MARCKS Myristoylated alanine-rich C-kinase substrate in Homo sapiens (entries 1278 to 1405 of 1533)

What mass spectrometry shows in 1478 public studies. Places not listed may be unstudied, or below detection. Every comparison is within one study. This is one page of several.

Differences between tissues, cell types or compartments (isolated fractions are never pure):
- human HEK293T cells expressing cleavable epitope-tagged REEP5 | microsomes vs cell lysate | 2.1× higher (n=3)
- Homo sapiens | hepatic stellate cells vs hepatocytes | 86× higher (n=3)
- Homo sapiens | Huh-7 Lunet hepatoma cells vs HEK293 cells | 2.8× higher (n=4)
- Homo sapiens | KURAMOCHI vs OVSAHO cells | 12× higher (n=6)
- Homo sapiens | KURAMOCHI vs NIHOVCAR3 cells | 3.3× higher (n=6)
- Homo sapiens | KURAMOCHI vs CAOV3 cells | 6.9× higher (n=6)
- sorted cells of the IDH1-mutant astrocytoma-derived line LGG275 after growth factor withdrawal | CD44-negative GLAST-negative oligodendrocyte-like cells vs CD44-positive GLAST-positive astrocyte-like cells | 1.8× lower (n=3)
- Homo sapiens | liver sinusoidal endothelial cells vs hepatocytes | 77× higher (n=3)
- Homo sapiens | low-density vs normal-density neutrophils, both from G-CSF-treated donors | 1.7× lower (n=6)
- Homo sapiens | MCF-7 vs HEK293 cells | 2.2× lower (n=3)
- extracellular vesicles from human MDA-MB-231 breast cancer cells | MoVes vs small EVs | 3× lower (n=3)
- Homo sapiens | monocytes vs CD8+ T cells | quantified only in Monocytes (n=4)
- human neural stem cells | nucleus vs whole cell input | 1.8× lower (n=4)
- human neural stem cells | nucleus vs cytosol | 1.6× lower (n=4)
- Homo sapiens | hSYN1::dTomato+ neurons vs SOX2::EGFP+ progenitors at day 60 | 1.6× lower (n=3)
- Homo sapiens | hSYN1::dTomato+ neurons vs SOX2::EGFP+ progenitors at day 90 | 1.5× lower (n=3)
- Homo sapiens | hSYN1::dTomato+ neurons vs SOX2::EGFP+ progenitors at day 120 | 1.5× lower (n=3)
- Homo sapiens | stroma vs tumor epithelium | 1.9× higher (n=15)
- Homo sapiens | PC3 vs 22RV1 cells, both vehicle controls in full medium | 2.9× lower (n=2)
- Homo sapiens | SCC-25 cells vs HSC-6 cells | 3.7× higher (n=3)
- Homo sapiens | tumor cell compartment vs stroma compartment, primary tumor | 3.6× higher (n=12)
- Homo sapiens | subacromial bursa vs supraspinatus tendon | 1.7× lower (n=7)
- human SW480 colorectal cancer cells | small extracellular vesicles vs cell lysate | 7.3× higher (n=3)
- human SW480 colorectal cancer cells | large extracellular vesicles vs cell lysate | 8.1× higher (n=3)
- human SW480 colorectal cancer cells | small membrane-bound remnants vs cell lysate | 3.4× higher (n=3)
- human SW620 colorectal cancer cells | small extracellular vesicles vs cell lysate | 12× higher (n=3)
- human SW620 colorectal cancer cells | large extracellular vesicles vs cell lysate | 15× higher (n=3)
- human SW620 colorectal cancer cells | small membrane-bound remnants vs cell lysate | 4.6× higher (n=3)
- Homo sapiens trophectoderm stem cells | extracellular vesicles vs whole cell lysate | 5.6× higher (n=6)
- Homo sapiens white matter | purified myelin vs white matter homogenate | 9.9× lower (n=2)
- laser-microdissected formalin-fixed post-mortem human brain tissue | white matter vs cortex in control brain | 1.9× higher (n=3)

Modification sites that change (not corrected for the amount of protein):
- K11 ubiquitylation (GlyGly on lysine) (P29966): left atrial appendage tissue of patients undergoing cardiac valve surgery | atrial fibrillation vs sinus rhythm | 1.7× lower (n=3)
- K165 acetylation (P29966): human HAP1 cells | HDAC3 knockout with catalytically inactive HDAC3 vs wild type | 1.4× lower (n=3)
- K87 acetylation (P29966): human HAP1 cells | HDAC3 knockout with catalytically inactive HDAC3 vs wild type | 1.5× lower (n=3)
- S101 phosphorylation (P29966): human A549-ACE2 cells | SARS-CoV-2 infection (24 h) vs mock | 3× higher (n=3)
- S101 phosphorylation (P29966): human BL-2 Burkitt lymphoma cells | 30 min anti-IgM stimulation vs unstimulated, both with DMSO solvent | 6.8× higher (n=2)
- S101 phosphorylation (P29966): human BT-474 cells | 10% serum (10 min) vs untreated | 1.6× higher (n=4)
- S101 phosphorylation (P29966): human cardiac myocytes (HCM) in culture | 10% serum (10 min) vs untreated | 2.3× higher (n=4)
- S101 phosphorylation (P29966): human coronary artery endothelial cells in culture | VEGFA (15 min) vs untreated | 2.6× higher (n=4)
- S101 phosphorylation (P29966): human DLD-1 cells | 10% serum (10 min) vs untreated | 2.2× higher (n=4)
- S101 phosphorylation (P29966): human H1944 lung adenocarcinoma cells grown after hormone deprivation | hydrocortisone (2.75 µM, 48 h) vs vehicle | 2.7× lower (n=3)
- S101 phosphorylation (P29966): human NCI-H358 lung cancer cells | MRTX1257 (24 h) vs DMSO | 2.3× lower (n=4)
- S101 phosphorylation (P29966): human NCI-H358 lung cancer cells | MRTX1257 (72 h) vs DMSO | 2× lower (n=4)
- S101 phosphorylation (P29966): human HaCaT cells | 10% serum (10 min) vs untreated | 1.7× higher (n=4)
- S101 phosphorylation (P29966): left ventricle myocardium of adult humans | advanced heart failure vs non-failing control | 2.2× higher (n=8)
- S101 phosphorylation (P29966): human foreskin fibroblast HFF-1 cells | monkeypox virus infection (12 h) vs mock | 3.5× higher (n=5)
- S101 phosphorylation (P29966): human foreskin fibroblast HFF-1 cells | monkeypox virus infection (24 h) vs mock | 4.9× higher (n=5)
- S101 phosphorylation (P29966): human HMEC-1 microvascular endothelial cells | cardiac progenitor cell EVs (30 min) vs PBS | 1.5× higher (n=3)
- S101 phosphorylation (P29966): human HMEC-1 microvascular endothelial cells | calcium ionophore-derived EVs (30 min) vs PBS | 3.4× higher (n=3)
- S101 phosphorylation (P29966): human MCF7 breast cancer cells | long-term estrogen-deprived (LTED) cells in their own estrogen-free medium vs parental cells in normal medium | 3.9× higher (n=3)
- S101 phosphorylation (P29966): human MIA PaCa-2 pancreatic cancer cells | MRTX1257 (24 h) vs DMSO | 1.5× higher (n=4)
- S101 phosphorylation (P29966): human MM.1S multiple myeloma cells | z-VAD-FMK added to carfilzomib vs carfilzomib alone | 3.8× higher (n=3)
- S101 phosphorylation (P29966): human OE19 oesophageal adenocarcinoma cells | lapatinib (24 h) vs DMSO | 3.7× lower (n=3)
- S101 phosphorylation (P29966): human OVCAR5 ovarian cancer cells | cisplatin for 24 h vs untreated, V5-CT45 cells | 1.7× lower (n=4)
- S101 phosphorylation (P29966): human OVCAR-8 ovarian cancer cells | brigatinib (2.5 µM, 24 h) vs untreated | 2.3× lower (n=3)
- S101 phosphorylation (P29966): human PANC-1 pancreatic carcinoma cells | vvDD-IL2 vaccinia virus infection vs mock | 1.5× higher (n=4)
- S101 phosphorylation (P29966): differentiated human SGBS adipocytes at day 12 vs human SGBS preadipocytes | differentiated adipocytes (solvent) vs preadipocytes | 7.3× lower (n=4)
- S101 phosphorylation (P29966): human skin-derived mast cells cultured from skin | SCF (8 min) vs untreated | 2.3× higher (n=3)
- S101 phosphorylation (P29966): human skin-derived mast cells cultured from skin | SCF (30 min) vs untreated | 4.7× higher (n=3)
- S101 phosphorylation (P29966): human skin-derived mast cells cultured from foreskin tissue | SCF (8 min) vs untreated | 2.3× higher (n=3)
- S101 phosphorylation (P29966): human skin-derived mast cells cultured from foreskin tissue | SCF (30 min) vs untreated | 4.7× higher (n=3)
- S101 phosphorylation (P29966): human pluripotent stem cells differentiating into cerebral organoids | 8 days vs 0 min of differentiation | 1.4× higher (n=4)
- S101 phosphorylation (P29966): human SW-480 colorectal adenocarcinoma cells | LB-100 (4 µM, 12 h) vs untreated | 2.2× higher (n=4)
- S101 phosphorylation (P29966): human SW837 colorectal cancer cells | MRTX1257 (24 h) vs DMSO | 1.4× lower (n=4)
- S101 phosphorylation (P29966): human T24 bladder cancer cells | hypoxia and glucose deprivation vs normoxia and glucose-replete | 3.5× lower (n=3)
- S101 phosphorylation (P29966): human U251 glioblastoma cells | 10 µM ALGERNON (72 h) vs untreated | 1.8× higher (n=4)
- S118 phosphorylation (P29966): human BL-2 Burkitt lymphoma cells | 30 min anti-IgM stimulation vs unstimulated, both with DMSO solvent | 2.9× higher (n=2)
- S118 phosphorylation (P29966): human coronary artery endothelial cells in culture | VEGFA (25 ng/ml, 15 min) vs untreated | 5.7× higher (n=4)
- S118 phosphorylation (P29966): human DLD-1 cells | 10% serum (10 min) vs untreated | 42× higher (n=4)
- S118 phosphorylation (P29966): human NCI-H358 lung cancer cells | MRTX1257 (72 h) vs DMSO | 1.6× lower (n=4)
- S118 phosphorylation (P29966): human HaCaT cells | 10% serum (10 min) vs untreated | 3× higher (n=4)
- S118 phosphorylation (P29966): human foreskin fibroblast HFF-1 cells | monkeypox virus infection (12 h) vs mock | 1.8× higher (n=5)
- S118 phosphorylation (P29966): human foreskin fibroblast HFF-1 cells | monkeypox virus infection (24 h) vs mock | 2.7× higher (n=5)
- S118 phosphorylation (P29966): human HMEC-1 microvascular endothelial cells | cardiac progenitor cell EVs (30 min) vs PBS | 2× higher (n=3)
- S118 phosphorylation (P29966): human HMEC-1 microvascular endothelial cells | calcium ionophore-derived EVs (30 min) vs PBS | 3.2× higher (n=3)
- S118 phosphorylation (P29966): mononuclear cells from acute myeloid leukemia patient blood, snap-frozen | overnight delay vs direct processing, both snap-frozen | quantified only in overnight, snap-frozen (n=2)
- S118 phosphorylation (P29966): human MM.1S multiple myeloma cells | z-VAD-FMK added to carfilzomib vs carfilzomib alone | 2.2× higher (n=3)
- S118 phosphorylation (P29966): primary human monocyte-derived macrophages differentiated in vitro from blood CD14+ monocytes | M2a (M-CSF, then IL-4 and IL-13) vs M1 (GM-CSF, then LPS and IFN-γ) | 4.4× lower (n=4)
- S118 phosphorylation (P29966): human OE19 oesophageal adenocarcinoma cells | lapatinib (24 h) vs DMSO | 3.3× lower (n=3)
- S118 phosphorylation (P29966): human OVCAR5 ovarian cancer cells | cisplatin for 24 h vs untreated, V5 control cells | 1.9× higher (n=4)
- S118 phosphorylation (P29966): human OVCAR5 ovarian cancer cells | cisplatin for 24 h vs untreated, V5-CT45 cells | 2.6× higher (n=4)
- S118 phosphorylation (P29966): human PANC-1 pancreatic carcinoma cells | vvDD-IL2 vaccinia virus infection vs mock | 1.7× higher (n=4)
- S118 phosphorylation (P29966): human retinal pigment epithelial cells | USP7 inhibitor (2 h) vs untreated | 2.6× higher (n=3)
- S118 phosphorylation (P29966): human retinal pigment epithelial cells | USP7 inhibitor (4 h) vs untreated | 1.6× higher (n=2)
- S118 phosphorylation (P29966): human retinal pigment epithelial cells | okadaic acid vs untreated | 2× higher (n=3)
- S118 phosphorylation (P29966): differentiated human SGBS adipocytes at day 12 vs human SGBS preadipocytes | differentiated adipocytes (solvent) vs preadipocytes | 3× lower (n=4)
- S118 phosphorylation (P29966): human skin-derived mast cells cultured from skin | SCF (8 min) vs untreated | 3.3× higher (n=3)
- S118 phosphorylation (P29966): human skin-derived mast cells cultured from skin | SCF (30 min) vs untreated | 4.3× higher (n=3)
- S118 phosphorylation (P29966): human skin-derived mast cells cultured from foreskin tissue | SCF (8 min) vs untreated | 3.3× higher (n=3)
- S118 phosphorylation (P29966): human skin-derived mast cells cultured from foreskin tissue | SCF (30 min) vs untreated | 4.3× higher (n=3)
- S118 phosphorylation (P29966): human pluripotent stem cells differentiating into cerebral organoids | 1 day vs 0 min of differentiation | 1.4× lower (n=4)
- S118 phosphorylation (P29966): human pluripotent stem cells differentiating into cerebral organoids | 8 days vs 0 min of differentiation | 2.1× higher (n=4)
- S118 phosphorylation (P29966): human SW-480 colorectal adenocarcinoma cells | LB-100 (4 µM, 12 h) vs untreated | 2× higher (n=4)
- S118 phosphorylation (P29966): human T24 bladder cancer cells | hypoxia and glucose deprivation vs normoxia and glucose-replete | 3.3× lower (n=3)
- S118 phosphorylation (P29966): CMAS knockout THP-1 macrophages stimulated with LPS | lipid-tethered Siglec-9 glycopolypeptide vs vehicle, both with LPS for 5 min | 3.6× higher (n=3)
- S118 phosphorylation (P29966): human WM239a melanoma cells stably expressing BRAF V600E | trametinib (1 µM, 2 h) vs DMSO | 6.3× lower (n=4)
- S118 phosphorylation (P29966): human WM239a melanoma cells stably transfected with empty vector | 100 nM trametinib (2 h) vs DMSO | 4.2× lower (n=4)
- S128 phosphorylation (P29966): human 59M ovarian cancer cells | CT45 siRNA vs control siRNA, untreated | 1.6× higher (n=4)
- S128 phosphorylation (P29966): human OVCAR5 ovarian cancer cells | cisplatin for 24 h vs untreated, V5-CT45 cells | quantified only in CT45 cisplatin 24h (n=4)
- S128 phosphorylation (P29966): human RPE1 epithelial cells | DYRK1B-SFB overexpression (doxycycline, 36 h) vs DYRK1B control line | 1.3× lower (n=2)
- S131 phosphorylation (P29966): human A549-ACE2 cells | SARS-CoV-2 infection (24 h) vs mock | 5.3× lower (n=3)
- S131 phosphorylation (P29966): differentiated human SGBS adipocytes at day 12 | 2 µM rosiglitazone vs solvent control | 1.7× lower (n=4)
- S131 phosphorylation (P29966): differentiated human SGBS adipocytes at day 12 vs human SGBS preadipocytes | differentiated adipocytes (solvent) vs preadipocytes | 3.1× higher (n=4)
- S132 phosphorylation (P29966): human 59M ovarian cancer cells | CT45 siRNA vs control siRNA, carboplatin | 1.6× higher (n=4)
- S134 phosphorylation (P29966): differentiated human SGBS adipocytes at day 12 | 2 µM rosiglitazone vs solvent control | 6.2× higher (n=4)
- S135 phosphorylation (P29966): human 5637 bladder cancer cells | hypoxia and glucose deprivation vs normoxia and glucose-replete | 5.1× lower (n=3)
- S135 phosphorylation (P29966): human 59M ovarian cancer cells | CT45 siRNA vs control siRNA, untreated | 1.5× higher (n=4)
- S135 phosphorylation (P29966): human 59M ovarian cancer cells | CT45 siRNA vs control siRNA, carboplatin | 1.5× higher (n=4)
- S135 phosphorylation (P29966): human cardiac myocytes (HCM) in culture | 10% serum (10 min) vs untreated | 3.3× higher (n=4)
- S135 phosphorylation (P29966): human DLD-1 cells | 10% serum (10 min) vs untreated | 1.6× higher (n=4)
- S135 phosphorylation (P29966): human ML-1 cells | 10% serum (10 min) vs untreated | 1.8× higher (n=4)
- S135 phosphorylation (P29966): human OVCAR5 ovarian cancer cells | cisplatin for 24 h vs untreated, V5 control cells | 1.8× higher (n=4)
- S135 phosphorylation (P29966): differentiated human SGBS adipocytes at day 12 vs human SGBS preadipocytes | differentiated adipocytes (solvent) vs preadipocytes | 2.9× lower (n=4)
- S135 phosphorylation (P29966): human T24 bladder cancer cells | hypoxia and glucose deprivation vs normoxia and glucose-replete | 3.7× lower (n=3)
- S135 phosphorylation (P29966): human U251 glioblastoma cells | 10 µM ALGERNON (72 h) vs untreated | 1.8× higher (n=4)
- S135 phosphorylation (P29966): orthotopic xenograft tumours of human HPAF-II pancreatic cancer cells in NSG mice | ETC-159 (56 h) vs vehicle | 2.6× lower (n=5)
- S145 phosphorylation (P29966): human A549-ACE2 cells | SARS-CoV-2 infection (24 h) vs mock | 1.6× lower (n=3)
- S145 phosphorylation (P29966): human BL-2 Burkitt lymphoma cells | 30 min anti-IgM stimulation vs unstimulated, both with DMSO solvent | 2.2× higher (n=2)
- S145 phosphorylation (P29966): human cardiac myocytes (HCM) in culture | 10% serum (10 min) vs untreated | 1.7× higher (n=4)
- S145 phosphorylation (P29966): human HMEC-1 microvascular endothelial cells | calcium ionophore-derived EVs (30 min) vs PBS | 1.7× higher (n=3)
- S145 phosphorylation (P29966): human RPE-1 retinal pigment epithelial cells | DYRK1A(WT)-SFB overexpression vs parental | 1.6× lower (n=4)
- S145 phosphorylation (P29966): human RPE-1 retinal pigment epithelial cells | kinase-dead DYRK1A(K188R)-SFB vs wild-type DYRK1A-SFB overexpression | 1.7× higher (n=4)
- S145 phosphorylation (P29966): human pluripotent stem cells differentiating into cerebral organoids | 8 days vs 0 min of differentiation | 1.6× higher (n=4)
- S145 phosphorylation (P29966): human T24 bladder cancer cells | hypoxia and glucose deprivation vs normoxia and glucose-replete | 2.7× lower (n=3)
- S145 phosphorylation (P29966): CMAS knockout THP-1 macrophages stimulated with LPS | lipid-tethered Siglec-9 glycopolypeptide vs vehicle, both with LPS for 5 min | 1.3× higher (n=3)
- S147 phosphorylation (P29966): human BL-2 Burkitt lymphoma cells | 30 min anti-IgM stimulation vs unstimulated, both with DMSO solvent | 1.9× higher (n=2)
- S147 phosphorylation (P29966): differentiated human SGBS adipocytes at day 12 vs human SGBS preadipocytes | differentiated adipocytes (solvent) vs preadipocytes | 3× lower (n=4)
- S147 phosphorylation (P29966): human skin-derived mast cells cultured from skin | SCF (30 min) vs untreated | 2.8× lower (n=3)